== COMMD6 – TBC1 domain family, member 4, Sus scrofa ==

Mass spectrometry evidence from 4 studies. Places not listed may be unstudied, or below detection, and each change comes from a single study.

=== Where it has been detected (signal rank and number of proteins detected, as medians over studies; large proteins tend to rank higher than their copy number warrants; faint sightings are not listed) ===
left ventricle: #2300 of 5000 (1 study)
liver: #2500 of 5600 (1 study)
right ventricle: #2400 of 5000 (1 study)
left atrium: #2800 of 5200 (1 study)
right atrium: #3000 of 5200 (1 study)
pancreas: #3700 of 6900 (1 study)
pancreatic ductal organoids: #5100 of 8300 (1 study)